# Homo sapiens FAM200C (Protein FAM200C)

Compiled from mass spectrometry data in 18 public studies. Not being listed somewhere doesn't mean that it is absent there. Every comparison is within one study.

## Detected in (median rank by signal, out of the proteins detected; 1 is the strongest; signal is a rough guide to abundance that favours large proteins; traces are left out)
• IMR-90 cells	no. 4300 of 8800 (1 study)
• PC-3 cells	no. 5300 of 9000 (1 study)
• NCI-H660 cells	no. 5600 of 9500 (1 study)
• LNCaP cells	no. 5800 of 8800 (1 study)
• prostate cancer cells	no. 6500 of 9600 (1 study)
• Merkel cell carcinoma xenograft tumor (Homo sapiens with Mus musculus)	no. 7100 of 11000 (1 study)
• HEK293 cells	no. 7400 of 11000 (1 study)

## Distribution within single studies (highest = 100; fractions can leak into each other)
• MOLT-14 cells 100, MOLT-13 cells 74, RPMI-8402 cells 70, COG-LL-394h cells 66, down to CCRF-HSB-2 cells 23

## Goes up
• embryoid bodies differentiated from human H9 embryonic stem cells vs human H9 embryonic stem cells | embryoid body differentiation vs undifferentiated stem cells | 1.3× (n=3)
• human HEK293T cells | chronic heat stress 39 °C for 1 day vs 37 °C, wild type | 1.8× (n=3)
• human HEK293T cells | chronic heat stress 39 °C for 1 day vs 37 °C, Hsp90α knockout | 1.7× (n=3)
• human HEK293T cells | chronic heat stress 39 °C for 1 day vs 37 °C, Hsp90β knockout | 2× (n=3)
• human hiPSC-derived Ngn2-induced neurons vs human hiPSCs | Ngn2-induced neurons (18 days) vs hiPSCs | 3× (n=2)
• human iPSC-derived cells carrying doxycycline-inducible NGN2, cultured feeder-free | day 7 of neuronal induction vs undifferentiated iPSCs | 4.9× (n=3)
• human iPSC-derived cells carrying doxycycline-inducible NGN2, cultured feeder-free | day 14 of neuronal induction vs undifferentiated iPSCs | 7.2× (n=3)
• human KOLF2.1J iPSCs differentiated into neurons in culture | day 3 of neuronal differentiation vs undifferentiated iPSCs | 2.5× (n=5)
• human KOLF2.1J iPSCs differentiated into neurons in culture | day 7 of neuronal differentiation vs undifferentiated iPSCs | 1.9× (n=5)
• human KOLF2.1J iPSCs differentiated into neurons in culture | day 10 of neuronal differentiation vs undifferentiated iPSCs | 2.7× (n=5)
• human KOLF2.1J iPSCs differentiated into neurons in culture | day 14 of neuronal differentiation vs undifferentiated iPSCs | 2.9× (n=5); this study has 2 more such comparisons
• human JMSU1 bladder cancer cells | erdafitinib-resistant vs parental | 1.6× (n=3)
• early-stage non-small cell lung cancer tumours | large cell neuroendocrine carcinoma vs adenocarcinoma | 1.5× (n=10)
• human PSN1 pancreatic cancer cells | JNJ-64619178 plus indisulam (96 h) vs DMSO | 1.8× (n=8)
• in vitro differentiated human SGBS adipocytes | 10 µM TBBPA vs DMSO (8 days) | 2.5× (n=4)
• in vitro differentiated human SGBS adipocytes | 10 µM TCBPA vs DMSO (8 days) | 2.8× (n=4)

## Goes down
• proliferative early-passage human IMR90 lung fibroblasts | Inflachromene (5 days) vs untreated | 2.2× (n=3)
• proliferative early-passage human IMR90 lung fibroblasts | serum starvation (0.01% FBS, 1 day) vs complete medium | 1.9× (n=3)
• human MDA-MB-231 breast cancer cells | palbociclib (7 days) vs DMSO, in serum-containing medium | 1.5× (n=2)
• human UM-Chor1 chordoma cells expressing Cas9 | TBXT-inhibiting DARPin D4 vs control DARPin E3_5, both with non-targeting sgRNA | 1.7× (n=3)
• human UM-Chor1 chordoma cells expressing Cas9 | TBXT-inhibiting DARPin D4 vs control DARPin E3_5, both with IGFBP3 knockout | 1.7× (n=3)

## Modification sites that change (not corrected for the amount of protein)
• K106 acetylation (Q8IZ13): human HAP1 cells | MS-275 (3 µM, 24 h) vs untreated | 1.3× higher (n=3)
• K106 acetylation (Q8IZ13): human HAP1 cells | HDAC2 knockout with catalytically inactive HDAC2 vs wild type | 1.8× higher (n=3)